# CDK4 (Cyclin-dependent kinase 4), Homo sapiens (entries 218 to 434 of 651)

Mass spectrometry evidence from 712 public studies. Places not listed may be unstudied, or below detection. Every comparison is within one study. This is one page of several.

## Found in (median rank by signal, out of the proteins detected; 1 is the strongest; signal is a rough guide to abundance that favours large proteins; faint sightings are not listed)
* iPSC-derived myoblasts [#2800 of 5700 (1 study)]
* skin fibroblasts [#2500 of 4500 (5 studies, 1700 to 3000)]
* kidney endothelial cells [#3400 of 8500 (1 study)]
* HEL92.1.7 cells [#2900 of 5800 (1 study)]
* cardiac endothelial cells [#3400 of 8400 (1 study)]
* SK-MEL-2 cells [#3000 of 6600 (1 study)]
* brown adipocytes [#2100 of 3100 (1 study)]
* HCT-15 cells [#2800 of 5400 (1 study)]
* HCT116 cells [#2900 of 6000 (24 studies, middle half 2500 to 3300)]
* HFF-1 cells (Homo sapiens with Monkeypox virus) [#2100 of 3000 (1 study)]
* kidney [#2800 of 5400 (2 studies, 2300 to 3300)]
* colon cancer cells [#3000 of 6100 (1 study)]
* OV81.2 cells [#3200 of 7200 (1 study)]
* femoral artery [#2300 of 3600 (1 study)]
* telencephalic organoids [#2900 of 5900 (1 study)]
* QH cells [#2300 of 3500 (1 study)]
* AC16 cells (Homo sapiens with Severe acute respiratory syndrome coronavirus 2) [#2500 of 4400 (1 study)]
* cardiac fibroblasts [#2400 of 3900 (1 study)]
* U937 cells [#2800 of 5400 (6 studies, 2100 to 3300)]
* THP-1 cells [#3000 of 6100 (8 studies, middle half 2800 to 3200)]
* H1299 cells [#3300 of 7500 (2 studies, 3100 to 3500)]
* U2OS cells [#3200 of 6700 (11 studies, middle half 2700 to 3600)]
* lung [#3200 of 6700 (4 studies, 1400 to 4300)]
* ChiPS4 cells [#2400 of 3900 (1 study)]
* bladder cancer cell lines [#2700 of 4900 (1 study)]
* pheochromocytoma cells [#2300 of 3600 (1 study)]
* cultured cancer cells [#3500 of 8300 (1 study)]
* interventricular septum [#2900 of 5400 (1 study)]
* SNU-387 cells [#3100 of 6300 (2 studies, 2900 to 3300)]
* H4 neuroglioma cells [#2300 of 3500 (1 study)]
* HPAC cells [#3100 of 6100 (1 study)]
* NCI-H929 cells [#3600 of 8500 (1 study)]
* NCI-H2030 cells [#3500 of 7900 (1 study)]
* MOLM-13 cells [#3200 of 6600 (2 studies, 2400 to 3900)]
* cholangiocytes [#3400 of 7500 (1 study)]
* RERF-LC-KJ cells [#2200 of 3300 (1 study)]
* dermal fibroblasts [#3000 of 5800 (7 studies, 1400 to 3600)]
* OVCAR-3 cells [#3700 of 8700 (2 studies, 3400 to 3900)]
* RC-K8 cells [#3500 of 7800 (1 study)]
* Hs 578T cells [#2900 of 5500 (1 study)]
* H460 cells [#3200 of 6500 (1 study)]
* MD55A3 cells [#3500 of 7700 (1 study)]
* trophectoderm-like cells [#3700 of 8600 (1 study)]
* mammary epithelial and breast cancer cell lines [#2600 of 4300 (1 study)]
* Huh7 cells (Homo sapiens with SARS coronavirus) [#3200 of 6500 (1 study)]
* SiHa cells (Homo sapiens with Human papillomavirus type 16) [#2500 of 3900 (1 study)]
* OCI-AML5 cells [#3000 of 5900 (1 study)]
* RKO cells [#3100 of 5900 (5 studies, 1600 to 3700)]
* RS4;11 cells [#3000 of 5800 (1 study)]
* skin tumor [#3200 of 6500 (1 study)]
* LS180 cells [#4100 of 11000 (1 study)]
* OECM-1 cells [#3300 of 6700 (1 study)]
* HPNE cells [#2800 of 4900 (1 study)]
* U1 cells (Homo sapiens with Human immunodeficiency virus 1) [#3200 of 6400 (1 study)]
* DKFZ-BT40 cells [#3000 of 5600 (1 study)]
* lung microvascular endothelial cells [#2700 of 4600 (1 study)]
* HaCaT cells [#3800 of 9000 (2 studies, 2600 to 5000)]
* gingival fibroblasts (Homo sapiens with Human alphaherpesvirus 1) [#2900 of 5200 (1 study)]
* ovarian tumor [#3400 of 7300 (3 studies, 3000 to 3700)]
* urothelial tumor cells [#2500 of 3700 (1 study)]
* dental pulp stem cells [#2700 of 4400 (1 study)]
* MUTZ-3 cells [#2600 of 4200 (1 study)]
* vertebra bone marrow [#3000 of 5400 (1 study)]
* VCaP cells [#3200 of 6300 (2 studies, 2900 to 3500)]
* lung endothelial cells [#3800 of 8500 (1 study)]
* aortic valve [#2500 of 3800 (1 study)]
* medulloblastoma tumor [#3700 of 8300 (1 study)]
* A549 cells [#3400 of 6900 (19 studies, middle half 2800 to 3700)]
* MCF10A cells [#3800 of 8400 (2 studies, 2000 to 5500)]
* NBL-S cells [#2600 of 3900 (1 study)]
* heart [#2700 of 4200 (1 study)]
* SH-SY5Y cells [#3600 of 7500 (9 studies, middle half 2900 to 4100)]
* HD-MB03 cells [#2700 of 4300 (2 studies, 2100 to 3300)]
* PANC-1 cells [#3700 of 7800 (3 studies, 3000 to 4700)]
* SCC13 cells [#2700 of 4400 (1 study)]
* brain microvascular endothelial cells [#2900 of 4900 (5 studies, 2300 to 3600)]
* LM2 cells [#3600 of 7400 (1 study)]
* medulloblastoma [#3600 of 7700 (2 studies, 3600 to 3700)]
* aortic endothelial cells [#3900 of 8600 (1 study)]
* dermal microvascular endothelial cells [#3400 of 6700 (2 studies, 2800 to 4000)]
* HCC1937 cells [#2700 of 4100 (1 study)]
* endothelial colony forming cells [#3800 of 8300 (1 study)]
* left atrium [#3100 of 5300 (1 study)]
* SK-N-BE(2) cells (Homo sapiens with Human alphaherpesvirus 3) [#3200 of 5600 (1 study)]
* HT-29 cells [#4000 of 9100 (3 studies, 2100 to 5100)]
* giant cell tumor of bone cells [#3600 of 7000 (1 study)]
* liver endothelial cells [#3900 of 8400 (1 study)]
* meibomian gland carcinoma cells [#2600 of 3800 (1 study)]
* SNU-423 cells [#3500 of 6600 (1 study)]
* brain endothelial cells [#3900 of 8500 (1 study)]
* PLB-985 cells [#3300 of 5900 (1 study)]
* MV4-11 cells [#3500 of 6700 (4 studies, 2600 to 4200)]
* tumor [#3400 of 6200 (1 study)]
* lung adenocarcinoma cells [#3600 of 7100 (2 studies, 2600 to 4600)]
* SET-2 cells [#3300 of 5900 (1 study)]
* HUVEC-CS cells [#3300 of 5900 (1 study)]
* left ventricle [#3400 of 6200 (3 studies, 2600 to 3500)]
* PL-21 cells [#3300 of 5700 (1 study)]
* MIA PaCa-2 cells [#3400 of 6100 (6 studies, 2100 to 4100)]
* OE33 cells [#2900 of 4600 (2 studies, 2200 to 3600)]
* KM12L4a cells [#3200 of 5600 (1 study)]
* pelvis bone marrow [#3200 of 5500 (1 study)]
* craniopharyngioma [#3100 of 5300 (1 study)]
* myocardium [#3400 of 6000 (1 study)]
* dermal lymphatic endothelial cells [#3000 of 4600 (1 study)]
* PSN1 cells [#4100 of 8900 (1 study)]
* Calu-3 cells [#3800 of 7400 (2 studies, 3300 to 4200)]
* SUM159PT cells [#3200 of 5500 (3 studies, 2300 to 3600)]
* induced neurons [#3900 of 8100 (2 studies, 3500 to 4400)]
* EOL-1 cells [#3400 of 5900 (1 study)]
* aortic smooth muscle cells [#3200 of 5300 (1 study)]
* KM12SM cells [#3600 of 6700 (1 study)]
* skull bone marrow [#2900 of 4300 (1 study)]
* A549 cells (Homo sapiens with Influenza A virus) [#4100 of 8600 (3 studies, 2700 to 4600)]
* coronary artery endothelial cells [#3100 of 4800 (2 studies, 2800 to 3300)]
* HFF-1 cells (Homo sapiens with Human betaherpesvirus 5) [#3200 of 5100 (1 study)]
* K562 cells [#3600 of 6500 (18 studies, middle half 2900 to 4100)]
* lung tumor [#3600 of 6600 (3 studies, 1700 to 4600)]
* lymphoma cell lines [#4300 of 9100 (1 study)]
* DU145 cells [#3500 of 6200 (2 studies, 3500 to 3600)]
* T47D cells [#3400 of 5700 (4 studies, 1900 to 4700)]
* patient-derived tumoroids [#3700 of 6600 (1 study)]
* LNCaP AI cells [#3700 of 6700 (1 study)]
* cerebral organoids [#3900 of 7500 (3 studies, 3400 to 5400)]
* ERα-CALUX cells [#3100 of 4700 (1 study)]
* CaOV3 cells [#3200 of 5000 (1 study)]
* TT cells [#4100 of 8100 (1 study)]
* THP-1 macrophages [#3400 of 5500 (2 studies, 3000 to 3700)]
* iPSC-derived macrophages [#3800 of 7200 (2 studies, 2600 to 5100)]
* pelvis [#3300 of 5400 (1 study)]
* RH36 cells [#3000 of 4300 (1 study)]
* H9 embryonic stem cells [#3100 of 4600 (1 study)]
* SK-N-SH cells (Homo sapiens with Severe acute respiratory syndrome coronavirus 2) [#3100 of 4600 (1 study)]
* N/TERT keratinocytes [#3100 of 4700 (1 study)]
* pericytes [#3700 of 6500 (1 study)]
* HEL cells [#3400 of 5500 (1 study)]
* MM.1S cells [#3800 of 7000 (3 studies, 1200 to 4900)]
* breast tumor [#3800 of 6700 (1 study)]
* bronchial epithelial cells [#3400 of 5500 (1 study)]
* neural progenitor cells [#3900 of 7300 (3 studies, 3600 to 3900)]
* SW620 cells [#3800 of 6800 (3 studies, 2300 to 3900)]
* Calu-3 cells (Homo sapiens with Severe acute respiratory syndrome coronavirus 2) [#4000 of 7400 (3 studies, 3300 to 4500)]
* pancreatic neuroendocrine neoplasm [#3900 of 7000 (1 study)]
* HepG2 cells [#4200 of 8000 (10 studies, middle half 3200 to 4500)]
* KG-1 cells [#3600 of 6000 (1 study)]
* MOLT-4 cells [#3300 of 5000 (1 study)]
* T2 cells [#3200 of 4700 (1 study)]
* ARPE-19 cells [#3800 of 6600 (2 studies, 2900 to 4700)]
* colorectal cancer organoids [#3800 of 6400 (1 study)]
* OCI-AML2 cells [#3700 of 6100 (1 study)]
* bone marrow plasma cells [#3700 of 5900 (1 study)]
* soleus muscle [#3600 of 5800 (1 study)]
* NALM-6 cells [#4300 of 8100 (1 study)]
* Huh7 cells (Homo sapiens with MERS coronavirus) [#4000 of 6900 (1 study)]
* JJN-3 cells [#4500 of 8400 (1 study)]
* cultured breast cell line [#4100 of 6900 (1 study)]
* Jurkat cells [#4300 of 7600 (6 studies, 3000 to 4900)]
* SU.86.86 cells [#4400 of 7900 (1 study)]
* KG-1a cells [#3800 of 6000 (1 study)]
* right atrium [#3600 of 5200 (2 studies, 3500 to 3600)]
* prostate cancer organoids [#4100 of 7100 (1 study)]
* LS174T cells [#3800 of 6000 (1 study)]
* GP2d cells [#3900 of 6200 (1 study)]
* pancreatic cancer cells [#4200 of 7000 (2 studies, 3800 to 4500)]
* Caco-2 cells (Homo sapiens with Severe acute respiratory syndrome coronavirus 2) [#3600 of 5200 (3 studies, 3200 to 4100)]
* choroid plexus organoids [#4000 of 6300 (1 study)]
* mesangial cells [#4200 of 6800 (1 study)]
* MDA-MB-231-LM2 cells [#3800 of 5600 (1 study)]
* pericytes (Homo sapiens with Human immunodeficiency virus 1 with Severe acute respiratory syndrome coronavirus 2) [#4100 of 6500 (1 study)]
* foreskin fibroblasts [#4300 of 7200 (1 study)]
* gastric cancer cell lines [#4400 of 7500 (1 study)]
* fibroblasts (Homo sapiens with Human betaherpesvirus 5) [#4200 of 6900 (1 study)]
* H441 cells [#4500 of 7700 (2 studies, 4400 to 4600)]
* AsPC-1 cells [#4200 of 6700 (1 study)]
* pericytes (Homo sapiens with Severe acute respiratory syndrome coronavirus 2) [#4100 of 6500 (1 study)]
* pluripotent stem cells [#3900 of 5600 (1 study)]
* RCC4 cells [#4100 of 6300 (1 study)]
* SW1463 cells [#4800 of 8600 (1 study)]
* colon organoids [#4500 of 7500 (1 study)]
* A549-ACE2 cells (Homo sapiens with Severe acute respiratory syndrome-related coronavirus) [#3900 of 5700 (1 study)]
* HFFF-TERT fibroblasts (Homo sapiens with human cytomegalovirus) [#4500 of 7300 (1 study)]
* A-498 cells [#4500 of 7400 (1 study)]
* embryonic stem cells [#4700 of 8100 (4 studies, 3300 to 5500)]
* jejunal enteroids [#4400 of 6700 (1 study)]
* KM12 cells [#4400 of 6700 (1 study)]
* BT-20 cells [#4800 of 8100 (1 study)]
* embryoid bodies [#4600 of 7200 (1 study)]
* iPSC-derived astrocytes (Homo sapiens with JC polyomavirus) [#4700 of 7600 (1 study)]
* SW1990 cells [#4600 of 7000 (1 study)]
* retinal pigment epithelium [#4600 of 7100 (1 study)]
* OPM-2 cells [#4900 of 8100 (1 study)]
* valve interstitial cells [#4800 of 7600 (1 study)]
* iPSC-derived midbrain progenitor cells [#4500 of 6700 (1 study)]
* HFFF-TERT fibroblasts (Homo sapiens with Human betaherpesvirus 5) [#4700 of 7000 (2 studies, 4100 to 5300)]
* colorectal tumor [#5600 of 10000 (1 study)]
* iPSC-derived cardiac cells [#4800 of 6800 (1 study)]
* skin organoid epidermis [#4900 of 7100 (1 study)]
* renal proximal tubular epithelial cells (Homo sapiens with BK polyomavirus) [#5100 of 7500 (1 study)]
* T-ALL cells [#5100 of 7500 (1 study)]
* renal proximal tubular epithelial cells [#5200 of 7500 (1 study)]
* leukemic stem/progenitor cells [#5400 of 7800 (1 study)]
* prefrontal cortex [#5700 of 8500 (1 study)]
* head and neck squamous cell carcinoma tumor [#6000 of 9200 (1 study)]
* SEM cells [#5600 of 8100 (1 study)]

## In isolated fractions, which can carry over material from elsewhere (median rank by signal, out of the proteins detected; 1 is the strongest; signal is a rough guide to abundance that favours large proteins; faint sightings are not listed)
* neuroblastoma xenograft, plasma membrane [#410 of 4300 (1 study)]
* LN-308 cells, culture medium [#240 of 1100 (1 study)]
* HEK293 cells, cytosol [#510 of 3500 (1 study)]
* NGP cells, plasma membrane [#720 of 5500 (1 study)]
* HEK293F cells, cytoplasm [#760 of 5700 (1 study)]
* NCCIT cells, membranes [#850 of 3400 (1 study)]
* HEK293 cells, soluble fraction [#990 of 4300 (1 study)]
* myoblasts, membranes [#830 of 3000 (1 study)]
* HEK293F cells, nucleus [#1100 of 5100 (1 study)]
* LS1034 cells, culture medium [#1200 of 5700 (1 study)]
* HEK293T cells, microsomes [#1300 of 6400 (1 study)]
* LAPC-4 cells, extracellular vesicles [#1300 of 5600 (1 study)]
* IMR-90 cells, soluble fraction [#1500 of 7100 (1 study)]